Mevalonate 5-phosphate

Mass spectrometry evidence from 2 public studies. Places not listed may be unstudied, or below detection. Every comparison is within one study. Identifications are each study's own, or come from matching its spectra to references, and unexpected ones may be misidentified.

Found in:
- feces (Homo sapiens) | 1 study
- blood plasma (Mus musculus) | 1 study

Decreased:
- colorectal adenoma vs healthy controls — human feces — 2.3× (n=30)